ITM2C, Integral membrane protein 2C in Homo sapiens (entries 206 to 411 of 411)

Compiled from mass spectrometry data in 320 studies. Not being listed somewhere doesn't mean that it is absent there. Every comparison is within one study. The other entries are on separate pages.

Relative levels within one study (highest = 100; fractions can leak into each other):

CAL-51 cells 100, HCC1143 cells 35, HCC38 cells 29, MDA-MB-157 cells 27, down to MCF7 cells 14
induced pluripotent stem cells 100, foreskin fibroblasts 54, embryoid bodies 41
induced pluripotent stem cells 100, RKO cells 31, HT-29 cells 24
embryonic stem cells 100, foreskin fibroblasts 54, embryoid bodies 49
embryonic stem cells 100, embryoid bodies 59, foreskin fibroblasts 50
TOM-1 cells cell surface 100, SUP-B15 cells cell surface 64, EBV B lymphoblastoid cells cell surface 49, BEL-1 cells cell surface 40, down to RS4;11 cells cell surface 30
NB4 cells 100, HL-60 cells 40, PLB-985 cells 37, OCI-AML5 cells 29, down to THP-1 cells 8
SK-MEL-3 cells 100, G-361 cells 47, SH-4 cells 39, SK-MEL-1 cells 28, down to A375 cells 6
COG-LL-317 cells 100, TMD5 cells 56, P30-OHKUBO cells 55, COG-LL-402h cells 48, down to MN-60 cells 8
COR-L24 cells 100, SU.86.86 cells 14, TT cells 11, KYSE-270 cells 10
induced pluripotent stem cells 100, iPSC-derived endothelial cells 61
SNU-182 cells 100, Huh7 cells 92, HuH-6 cells 86, HepG2 cells 80, down to HLF cells 8
HPAC cells 100, MIA PaCa-2 cells 40, PANC-1 cells 21, AsPC-1 cells 6, down to Panc 10.05 cells 5
SNU-182 cells 100, PH5CH-LTm cells 97, Huh7 cells 92, Huh-6 cells 86, down to HLF cells 8
CaOV3 cells 100, KURAMOCHI cells 64, A2780 cells 12
fractions of MDA-MB-231 cells: blebbisomes 100, small extracellular vesicles 55, motile vesicles 45, large extracellular vesicles 35

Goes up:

human 22Rv1 prostate cancer cells vs human RWPE-1 benign prostate epithelial cells | 22Rv1 prostate cancer cells vs benign RWPE-1 cells, both in MEM | 1.5x (n=3)
primary human intrahepatic cholangiocytes grown in culture | 3 µM Compound X (18 h) vs DMSO vehicle | 2.3x (n=3)
differentiated epithelial cells of human colon organoids grown in vitro vs stem cells of human colon organoids grown in vitro | differentiated cells vs stem cells | 2x (n=3)
cultured human cells (FamC set) | Torin plus ATR inhibitor vs Torin alone | 2.8x (n=4)
cultured human cells (FamB set) | Torin plus ATR inhibitor vs Torin alone | 3.6x (n=4)
normal human dermal fibroblasts cultured in vitro | conversion into adipocyte-like cells vs non-converted fibroblasts | 4x (n=6)
human neocortex-derived neuroepithelial stem cell cultures | 30 days of differentiation vs undifferentiated stem cells | 2.6x (n=3)
human neocortex-derived neuroepithelial stem cell cultures | 60 days of differentiation vs undifferentiated stem cells | 4.7x (n=3)
human neocortex-derived neuroepithelial stem cell cultures | 90 days of differentiation vs undifferentiated stem cells | 4x (n=3)
human neocortex-derived neuroepithelial stem cell cultures | 120 days of differentiation vs undifferentiated stem cells | 2.5x (n=2)
human EW-1 Ewing sarcoma cells with doxycycline-inducible EWSR1-FLI1 shRNA | doxycycline-induced EWSR1-FLI1 knockdown vs untreated | 1.6x (n=3)
human EW-22 Ewing sarcoma cells with doxycycline-inducible EWSR1-FLI1 shRNA | doxycycline-induced EWSR1-FLI1 knockdown vs untreated | 1.6x (n=3)
human EW-3 Ewing sarcoma cells with doxycycline-inducible EWSR1-ERG shRNA | doxycycline-induced EWSR1-ERG knockdown vs untreated | 1.5x (n=3)
human EW-7 Ewing sarcoma cells with doxycycline-inducible EWSR1-FLI1 shRNA | doxycycline-induced EWSR1-FLI1 knockdown vs untreated | 1.8x (n=3)
human GSC456 glioblastoma stem cells | YRDC knockdown vs control knockdown, both in high threonine medium | 1.3x (n=4)
human Hap1 cells | chloroquine vs untreated | 18x (n=2)
human Hap1 cells | chloroquine vs untreated, both DDI2 knockout | 8.2x (n=2)
human HEK-293 cells | ferric ammonium citrate vs vehicle | 2.4x (n=3)
human HEK293 cells | alternative oxidase expression vs none, in COX4I1/COX4I2 knockout cells | 2x (n=3, technical repeats)
human HEK293 cells | AOX expression in COX6B1 knockout vs COX6B1 knockout | 2.9x (n=3)
human HEK293T cells | chronic heat stress 39 °C for 1 day vs 37 °C, wild type | 1.7x (n=3)
human HEK293T cells | chronic heat stress 39 °C for 4 days vs 37 °C, wild type | 1.6x (n=3)
human HEK293T cells | MG132 vs DMSO in complete medium | quantified only in MG132 complete (n=4)
human HEK293T cells | MG132 vs DMSO in cysteine-free medium | quantified only in MG132 cys-free (n=4)
lysosomes purified from human HEK293T cells | LYSET knockout vs wild type | 8.8x (n=3)
human HFFF-TERT fibroblasts | MG132 (from 2 h after infection) vs no MG132, in vaccinia virus infection at 12 h | 4.7x (n=3)
human HT29 colorectal cancer cells | PHD2 and GSTP1 double knockout vs control | 1.5x (n=3)
human Huh7 hepatoma cells | 1 mM FAC vs untreated | 1.9x (n=4)
human Huh7 hepatoma cells | 10 mM FAC vs untreated | 4.3x (n=4)
human Huh7 hepatoma cells | 1 mM FAC with copper vs untreated | 2.2x (n=4)
human Huh7 hepatoma cells | 10 mM FAC with copper vs untreated | 3.9x (n=4)
human induced pluripotent stem cells 201B7 vs human dermal fibroblasts HDF1388 in culture | iPSC 201B7 vs parental dermal fibroblasts | 6.2x (n=3)
human iPSC-derived cardiomyocytes | day 60 vs day 5 of maturation, wild type | 14x (n=3)
human iPSC-derived cardiomyocytes | day 60 vs day 5 of maturation, cTnC D65A mutant | quantified only in D65A day 60 flat (n=3)
human Jurkat T cells | activation for 18 h vs unstimulated | 1.6x (n=3)
human K029A melanoma cells | pitavastatin (24 h) vs DMSO, in BRAF-inhibitor resistant cells | 2.2x (n=3)
chronically BRAF-inhibitor adapted human K029A melanoma cells | pitavastatin (24 h) vs DMSO, in LacZ-expressing cells | 2.1x (n=3)
human K562 leukemia cells | CDS2 knockout vs control sgRNA | 5.3x (n=4)
lysosomes isolated by Lyso-IP from human K562 CRISPRi cells (total lysosomal extract) | ATP6V1E1 knockdown vs non-targeting control | 4.2x (n=3)
iPSC-derived kidney organoids at day 25 of differentiation | hypoxia (1% O2, 48 h) then 5-day normoxic recovery vs normoxia at day 25 | 1.6x (n=4)
immortalized human KM155C25 skeletal muscle satellite cells | differentiation day 1 (24 h) vs proliferating myoblasts (day -1) | 1.4x (n=3)
immortalized human KM155C25 skeletal muscle satellite cells | differentiation day 2 (48 h) vs proliferating myoblasts (day -1) | 1.6x (n=3)
immortalized human KM155C25 skeletal muscle satellite cells | differentiation day 3 (72 h) vs proliferating myoblasts (day -1) | 2.6x (n=3)
immortalized human KM155C25 skeletal muscle satellite cells | differentiation day 4 (96 h) vs proliferating myoblasts (day -1) | 3.2x (n=3)
human LUHMES cells differentiated towards neurons in culture | day 15 of differentiation vs day 0, wild type | 9.6x (n=3)
membrane proteins from human lung adenocarcinoma cell lines | CL1-5 cell line vs CL1-0 cell line | 3.6x (n=3)
human MDA-MB-231 breast cancer cells | PLXNB2 siRNA knockdown vs control siRNA, both as clusters | 2.4x (n=3)
human MDA-MB-231 triple-negative breast cancer cells | cisplatin-resistant vs cisplatin-sensitive | 2.6x (n=3)
human MDA-MB-231 breast cancer cells | palbociclib (7 days) vs DMSO, in serum-containing medium | 3x (n=2)
human MDA-MB-231 breast cancer cells | palbociclib (7 days) vs DMSO, serum-free medium for the last 24 h | 1.5x (n=3)
human MIA PaCa-2 pancreatic cancer cells | hydroxychloroquine vs water control | quantified only in HCQ (n=3)
primary human myotubes differentiated in culture from skeletal muscle myoblasts in serum-free medium | IGF1 supplementation vs none, day 7 of differentiation | 1.6x (n=4)
human OCI-Ly18 diffuse large B cell lymphoma cells | EZH2 inhibitor vs DMSO | 3.2x (n=4)
human OCI-Ly18 diffuse large B cell lymphoma cells | DOT1L inhibitor plus EZH2 inhibitor vs DMSO | 3.9x (n=4)
human OCI-Ly8 diffuse large B cell lymphoma cells | DOT1L inhibitor vs DMSO | 1.7x (n=4)
human OCI-Ly8 diffuse large B cell lymphoma cells | EZH2 inhibitor vs DMSO | 2.1x (n=4)
human OCI-Ly8 diffuse large B cell lymphoma cells | DOT1L inhibitor plus EZH2 inhibitor vs DMSO | 4x (n=4)
human PANC-1 pancreatic cancer cells | RMC-7977 (168 h) vs DMSO | 1.6x (n=3)
pancreatic cells differentiated in vitro from human embryonic stem cell line HUES8 | day 59 duct-like organoids vs day 13 pancreatic progenitors | 1.9x (n=3)
human PaTu-8902 pancreatic cancer cells | 500 nM brequinar (24 h) vs DMSO | 1.3x (n=3)
human PaTu-8902 pancreatic cancer cells | 5 uM brequinar (24 h) vs DMSO | 1.5x (n=3)
human PC3 prostate cancer cells vs human RWPE-1 benign prostate epithelial cells | PC3 prostate cancer cells vs benign RWPE-1 cells, both in MEM | 5.5x (n=3)
conditioned medium of placenta-derived mesenchymal stromal cells from human donors | IL-1β priming vs unprimed | 2.3x (n=3)
laser-microdissected cells from formalin-fixed prostate tissue of a patient with signet ring cell carcinoma | signet ring carcinoma cells vs non-cancerous epithelial cells | 8.1x (n=3)
human ReNcell neural stem cells differentiated into neurons | day 3 vs day 0 of neuronal induction, 2D culture | 1.7x (n=2)
human ReNcell neural stem cells differentiated into neurons | day 8 vs day 0 of neuronal induction, 2D culture | 1.9x (n=2)
human ReNcell neural stem cells differentiated into neurons | day 18 vs day 0 of neuronal induction, 2D culture | 1.9x (n=2)
retinoic acid-differentiated human SH-SY5Y neuroblastoma cells | BCH-HSP-C01 vs DMSO vehicle, in AP4B1 knockout cells | 2.2x (n=6)
human SH-SY5Y neuroblastoma cells | retinoic acid in 10% FBS for 6 days vs undifferentiated | 2.4x (n=3)
human SH-SY5Y neuroblastoma cells | retinoic acid then retinoic acid plus TPA in 10% FBS for 6 days vs undifferentiated | 2.3x (n=3)
human SK-MEL-2 melanoma cells | CDS2 knockout vs control sgRNA | 2.1x (n=4)
human SU-DHL-6 diffuse large B cell lymphoma cells | EZH2 inhibitor vs DMSO | 1.7x (n=4)
human SU-DHL-6 diffuse large B cell lymphoma cells | DOT1L inhibitor plus EZH2 inhibitor vs DMSO | 1.8x (n=4)
human SW1222 colorectal cancer cells | hypoxia vs normoxia, both at pH 6.4 | 1.7x (n=3)
in vitro stimulated primary human T cells | chronic vs acute stimulation at day 6 | 1.8x (n=3)
in vitro stimulated primary human T cells | chronic vs acute stimulation at day 8 | 2x (n=3)
intact dorsal forebrain-enriched telencephalic organoids grown from human H9 embryonic stem cells | day 90 vs day 60 | 1.6x (n=3)
human TOV-112D ovarian cancer cells treated with transfection reagent | tRNALeu(TAA) transfection vs no tRNA, both with 100 nM camptothecin | 1.7x (n=3)
small extracellular vesicles from human triple-negative breast cancer cells | chloroquine vs untreated | 1.8x (n=3)
small extracellular vesicles from human triple-negative breast cancer cells | chloroquine vs untreated, both in MAP1LC3B knockout | 1.9x (n=2)
human UM-Chor1 chordoma cells expressing Cas9 | TBXT-inhibiting DARPin D4 vs control DARPin E3_5, both with non-targeting sgRNA | 1.6x (n=3)
human UM-Chor1 chordoma cells expressing Cas9 | TBXT-inhibiting DARPin D4 vs control DARPin E3_5, both with IGFBP3 knockout | 1.6x (n=3)

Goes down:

human A549 cells | influenza A virus infection (18 h) vs mock | 2.5x (n=3)
human Calu-3 cells | SARS-CoV-2 infection (24 h) vs mock | 1.7x (n=3)
human Calu-3 lung adenocarcinoma cells | alpha variant SARS-CoV-2 (3 days) vs not infected | 1.4x (n=3)
colon tissue from colorectal cancer patients | colorectal cancer tumor vs adjacent normal tissue | 1.6x (n=45)
embryoid bodies differentiated from human hi12 iPSCs vs human hi12 induced pluripotent stem cells | embryoid bodies vs iPSCs | 2.2x (n=3)
embryoid bodies differentiated from human H9 embryonic stem cells vs human H9 embryonic stem cells | embryoid body differentiation vs undifferentiated stem cells | 2.1x (n=3)
embryoid bodies differentiated from human HS980 embryonic stem cells vs human HS980 embryonic stem cells | embryoid body differentiation vs undifferentiated stem cells | 1.7x (n=3)
human HCT-116 colon cancer cells | CB093 (24 h) vs DMSO | 1.6x (n=4)
human HEK293 cells | BI03058451 (1 µM, 24 h) vs DMSO | 1.7x (n=3)
human HEK293 cells | COX6B1 knockout vs wild type | 2x (n=3)
human HEK293 wild-type cells | hypoxia (1% O2, 1 week) vs normoxia (21% O2) | 1.8x (n=3)
extracellular vesicles from human HEK-293T cells | TSPAN2 overexpression vs CD63 overexpression | 3.3x (n=3)
human induced pluripotent stem cells undergoing hepatogenic differentiation | day 12 of hepatogenic differentiation vs day 0 undifferentiated | 3.4x (n=4)
human HepG2 hepatoma cells | diclofenac plus interleukin-6 vs interleukin-6 alone | 1.6x (n=3)
human HepG2 hepatoma cells | diclofenac vs DMSO vehicle | 2.1x (n=3)
human HFFF-TERT fibroblasts | vaccinia virus 12 h vs 18 h mock | 2.5x (n=3)
human HFFF-TERT fibroblasts | vaccinia virus 18 h vs 18 h mock | 2.9x (n=3)
human HL-60 cells | ATRA (10 µM, 72 h) vs no ATRA, wild type | quantified only in WT 72 h (n=2)
human HMC3 microglial cells | narciclasine (24 h) vs DMSO | 4.4x (n=3)
human Huh7 hepatoma cells | MERS-CoV infection (24 h) vs mock | 1.8x (n=3)
human Huh7.5 hepatoma cells transduced with lentivirus | Zika virus infection vs mock, in empty-vector control cells | quantified only in control mock (n=4)
NP-40-insoluble fraction of human IMR90 lung fibroblasts | replicative senescent vs proliferative, both ATP-supplemented | 1.7x (n=4)
proliferative early-passage human IMR90 lung fibroblasts | Inflachromene (5 days) vs untreated | 2.1x (n=3)
proliferative early-passage human IMR90 lung fibroblasts | hydrogen peroxide (2 h, lysed 24 h later) vs untreated | 1.9x (n=3)
induced hepatocytes differentiated from human iPSCs in culture vs human induced pluripotent stem cells | induced hepatocytes vs iPSCs, both control | 1.7x (n=5)
human hiPSC-derived Ngn2-induced neurons vs human hiPSCs | Ngn2-induced neurons (18 days) vs hiPSCs | 2.7x (n=2)
H9 human embryonic stem cells differentiating into induced neurons by NGN2 induction | day 1 vs day 0 of neuronal differentiation | 2.5x (n=2)
H9 human embryonic stem cells differentiating into induced neurons by NGN2 induction | day 2 vs day 0 of neuronal differentiation | 3.8x (n=2)
H9 human embryonic stem cells differentiating into induced neurons by NGN2 induction | day 4 vs day 0 of neuronal differentiation | 4.9x (n=2)
H9 human embryonic stem cells differentiating into induced neurons by NGN2 induction | day 6 vs day 0 of neuronal differentiation | 5.9x (n=2); this study has 3 more such comparisons
human iPSC-derived NGN2-induced glial-free excitatory neurons (igNeurons) differentiated from iPSCs | 9 days of differentiation vs undifferentiated iPSCs | 2.6x (n=3)
human iPSC-derived NGN2-induced glial-free excitatory neurons (igNeurons) differentiated from iPSCs | day 40 neurons vs undifferentiated iPSCs | 1.8x (n=3)
human iPSC-derived cells carrying doxycycline-inducible NGN2, cultured feeder-free | day 7 of neuronal induction vs undifferentiated iPSCs | 1.7x (n=3)
small extracellular vesicles from the supernatant of human iPSC-derived astrocytes | TNFα and IL-1β stimulation (14 days) vs unstimulated | 4.6x (n=5)
human induced pluripotent stem cells differentiated into keratinocytes in culture | day 17 of differentiation vs day 0 | 2.1x (n=5)
human KOLF2.1J iPSCs differentiated into neurons in culture | day 3 of neuronal differentiation vs undifferentiated iPSCs | 7.8x (n=5)
human KOLF2.1J iPSCs differentiated into neurons in culture | day 7 of neuronal differentiation vs undifferentiated iPSCs | 5x (n=5)
human KOLF2.1J iPSCs differentiated into neurons in culture | day 10 of neuronal differentiation vs undifferentiated iPSCs | 3.9x (n=5)
human KOLF2.1J iPSCs differentiated into neurons in culture | day 14 of neuronal differentiation vs undifferentiated iPSCs | 2.5x (n=5); this study has 2 more such comparisons
human NGN3-inducible iPSC-derived neurons (NGN3m line) differentiated in culture | day 1 vs day 0 of doxycycline-induced NGN3 differentiation | 2.5x (n=3)
human NGN3-inducible iPSC-derived neurons (NGN3m line) differentiated in culture | day 3 vs day 0 of doxycycline-induced NGN3 differentiation | quantified only in Day 0 (n=3)
human NGN3-inducible iPSC-derived neurons (NGN3m line) differentiated in culture | day 5 vs day 0 of doxycycline-induced NGN3 differentiation | quantified only in Day 0 (n=3)
human Ff-I01 iPSCs differentiated into hepatocyte-like cells in 2D culture | day 4 of differentiation vs day 0 iPSCs | 1.8x (n=2)
human Ff-I01 iPSCs differentiated into hepatocyte-like cells in 2D culture | day 11 of differentiation vs day 0 iPSCs | 1.3x (n=3)
human Ff-I01 iPSCs differentiated into hepatocyte-like cells in 2D culture | day 17 of differentiation vs day 0 iPSCs | 2.4x (n=2)
human Ff-I01 iPSCs differentiated into hepatocyte-like cells in 2D culture | day 21 of differentiation vs day 0 iPSCs | 2.4x (n=3)
human JMSU1 bladder cancer cells | erdafitinib-resistant vs parental | 1.8x (n=3)
human K029A melanoma cells | pitavastatin plus GGPP vs pitavastatin alone, in BRAF-inhibitor resistant cells | 2.3x (n=3)
iPSC-derived kidney organoids at day 20 of differentiation | hypoxia (1% O2, 48 h) vs normoxia at day 20 | 1.5x (n=4)
kidney organoids differentiated from human induced pluripotent stem cells | day 34 vs day 22 of differentiation | 2.8x (n=3)
human LNCaP cells | compound T (48 h) vs DMSO | 2.8x (n=3)
serum-free culture medium of human MDA-MB-231 breast cancer cells | palbociclib (7 days) vs DMSO | 1.5x (n=3)
human MM1.S multiple myeloma cells | dexamethasone vs solvent control | 1.5x (n=4)
human MM1.S multiple myeloma cells | dexamethasone plus spironolactone 10 µM vs solvent control | 1.8x (n=4)
human MM.1S multiple myeloma cells | E14 (1 µM, 18 h) vs DMSO | 3.5x (n=4)
human OPM2 multiple myeloma cells | 3 nM carfilzomib (16 h) vs DMSO | 1.4x (n=3)
human PC3 cells | compound T (48 h) vs DMSO | 1.6x (n=3)
human induced pluripotent stem cell-derived retinal pigment epithelium monolayers | 12 h after enzymatic dissociation vs undissociated monolayer | 1.6x (n=3)
human induced pluripotent stem cell-derived retinal pigment epithelium monolayers | 48 h after enzymatic dissociation vs undissociated monolayer | 1.7x (n=3)
human SH-SY5Y neuroblastoma cells | differentiated vs undifferentiated, wild type | 1.7x (n=3)
human SKOV3-IP1 ovarian cancer cells | 500 nM decitabine vs untreated | quantified only in control (n=3)
human pluripotent stem cells differentiating into cerebral organoids | 1 day vs 0 min of differentiation | 1.3x (n=4)
human pluripotent stem cells differentiating into cerebral organoids | 4 days vs 0 min of differentiation | 1.5x (n=4)
human pluripotent stem cells differentiating into cerebral organoids | 8 days vs 0 min of differentiation | 1.4x (n=4)
human naive pluripotent stem cells differentiated in 2D culture toward trophectoderm | 2% DMSO vs N2B27 medium without DMSO | 1.5x

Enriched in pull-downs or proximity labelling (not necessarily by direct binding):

anti-HA pull-downs from human A549 cells expressing HA-tagged viral proteins | HA-SARS-CoV-2 ORF3 pull-down vs control pull-down | quantified only in SARS2 ORF3 (n=4)
anti-HA pull-downs from human A549 cells expressing HA-tagged viral proteins | HA-SARS-CoV ORF3a pull-down vs control pull-down | quantified only in SARS ORF3a (n=4)
anti-HA pull-downs from human A549 cells expressing HA-tagged viral proteins | HA-SARS-CoV-2 NSP6 pull-down vs control pull-down | quantified only in SARS2 NSP6 (n=4)
streptavidin pull-downs of BioID-labelled proteins from human Flp-In T-REx 293 cells | UXT BioID vs EGFP BioID, starvation | quantified only in UXT starved (n=3)
anti-FLAG pull-downs from human Flp-In T-REx HEK293 cells inducibly expressing V5-FLAG-tagged GCase or empty vector | wild-type GCase pull-down vs empty vector control | 6.8x (n=2)
anti-FLAG pull-downs from human Flp-In T-REx HEK293 cells inducibly expressing V5-FLAG-tagged GCase or empty vector | E326K GCase pull-down vs empty vector control | 5.1x (n=2)
anti-FLAG pull-downs from human Flp-In T-REx HEK293 cells inducibly expressing V5-FLAG-tagged GCase or empty vector | L444P GCase pull-down vs empty vector control | 4.6x (n=2)
Strep-Tactin pull-downs from human HEK293 Jump-In cells expressing Strep-HA tagged bait | SLC6A8 wild-type pull-down vs GFP alone | quantified only in SLC6A8 WT (n=2)
lysosome immunoprecipitations from human 293T cells expressing tagged TMEM192 | TMEM192-3xHA vs TMEM192-2xFLAG IP, in parental cells | quantified only in PAR HA LysoIP (n=4)
lysosome immunoprecipitations from human 293T cells expressing tagged TMEM192 | TMEM192-3xHA vs TMEM192-2xFLAG IP, in TECPR2 mutant cells | quantified only in MUT HA LysoIP (n=4)
acyl-biotin exchange pull-downs from human HEK293T cells | with hydroxylamine vs without hydroxylamine | 20x (n=2)
click chemistry streptavidin pull-downs (hydroxylamine eluted) from human HEK293T cells | alk-16 labelling vs DMSO, both hydroxylamine eluted | quantified only in alk-16 (n=3)
streptavidin pull-downs of biotinylated proteins from human HEK293T cells transiently expressing APEX2 fusion proteins | GPER1-APEX2 with estradiol vs APEX2-NES control | quantified only in GPER1-APEX2 + E2 (n=3)
anti-FLAG pull-downs from human HEK293T cells transiently transfected with 3xFLAG-TMEM106B | wild-type FLAG-TMEM106B pull-down vs negative control | 2.8x (n=3)
anti-FLAG pull-downs from human HEK293T cells transiently transfected with 3xFLAG-TMEM106B | FLAG-TMEM106B K3A/K14A pull-down vs negative control | 3.2x (n=3)
streptavidin pull-downs of biotinylated AviTag-ubiquitin from human HEK293T cells co-expressing HA-BirA fusions | BirA-TRIM2 wild type vs BirA alone, no proteasome inhibitor | 2.1x (n=2)
anti-HA pull-downs from human HT29 colorectal cancer cells with doxycycline-induced transgene | POU5F1B-HA pull-down vs GFP control | quantified only in HT29 POU5F1B (n=3)
anti-FLAG pull-downs from human Huh7 cells expressing FLAG-tagged dengue virus envelope protein | wild-type envelope pull-down vs control pull-down | quantified only in Huh7 WT E (n=3)
anti-FLAG pull-downs from human Huh7 cells expressing FLAG-tagged dengue virus envelope protein | E273T envelope pull-down vs control pull-down | quantified only in Huh7 E273T (n=3)
acyl-biotin exchange pull-downs from human umbilical vein endothelial cells (HUVEC) | hydroxylamine-treated vs no-hydroxylamine control, oleic acid-treated cells | quantified only in OA +HA (n=2)
streptavidin pull-downs of miniTurbo proximity labelling in human KBM7 cells | APH1A-miniTurbo pull-down vs GFP-miniTurbo, both DMSO | 2.8x (n=3)
anti-FLAG pull-downs from human MDA-MB-231 cells | Flag-UBL3 pull-down vs Flag empty vector | quantified only in Flag-UBL3 (n=3)
anti-ITM2B immunoprecipitates from post-mortem human retina | mouse anti-ITM2B pull-down vs mouse IgG control | 160x (n=3, technical repeats)
biotin-azide Neutravidin pull-downs of photo-crosslinked probe-labelled proteins from human SJSA-1 cells | OB-b3 probe (1 µM) vs null probe (20 µM) | quantified only in OB-b3 probe (n=4)
biotin-azide Neutravidin pull-downs of photo-crosslinked probe-labelled proteins from human SJSA-1 cells | PP-2 probe (5 µM) vs null probe (20 µM) | quantified only in PP-2 probe (n=4)
immunoprecipitates from human U2OS cells | MCL1 pull-down vs control IgG, in control siRNA cells | quantified only in MCL1 IP, control siRNA (n=3)
streptavidin pull-downs from human U87MG glioma cells | endocytosed biotinylated capture vs control capture, hypoxia | quantified only in Endocytosed hypoxia (n=3)

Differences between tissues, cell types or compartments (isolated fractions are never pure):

Homo sapiens A549 cells | late vs early endosomes, infected without amphotericin B | 1.7x lower (n=3)
extracellular vesicles isolated by density gradient from postmortem brain tissue of individuals with Alzheimer's disease | density fraction 4 (endo-lysosomal-enriched EVs) vs fraction 1 (plasma membrane-enriched EVs) | 2x higher (n=8)
Homo sapiens | fibroblasts vs iPSCs | 1.7x lower (n=3)
Homo sapiens | foreskin fibroblasts vs H9 embryonic stem cells | 1.9x lower (n=3)
Homo sapiens | foreskin fibroblasts vs HS980 embryonic stem cells | 2x lower (n=3)
Homo sapiens | HLE cells vs PH5CH hepatocytes | 3.5x lower (n=3)
Homo sapiens | HT-29 cells vs iPSCs | 4.2x lower (n=3)
Homo sapiens | HUVECs vs iPSCs | quantified only in iPSC (n=3)
Homo sapiens | hiPS cells vs HEK293 cells, both carrying inducible KRAB-dCas9 | 31x higher (n=3)
Homo sapiens | KURAMOCHI vs NIHOVCAR3 cells | quantified only in KURAMOCHI (n=6)
Homo sapiens | KURAMOCHI vs CAOV3 cells | 1.6x lower (n=6)
Homo sapiens | RKO cells vs iPSCs | 3.3x lower (n=3)
Homo sapiens trophectoderm stem cells | extracellular vesicles vs whole cell lysate | 2.5x higher (n=6)

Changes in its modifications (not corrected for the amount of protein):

K14 acetylation (Q9NQX7): human JJN3 multiple myeloma cells | KANSL2 knockout vs wild type | 1.6x higher (n=4)
K14 GlyGly(K) remnant of ubiquitin and ISG15 conjugation (Q9NQX7): lipid droplets isolated from oleic acid-treated, Mycobacterium tuberculosis-infected human THP-1 macrophages | ISG15 knockdown vs control | 2x higher (n=3)
K3 ubiquitylation (diGly remnant) (Q9NQX7): human HAP1 cells | GCN2 knockout vs AAVS1 control, both treated with azacytidine (4 h) | 3.3x lower (n=3)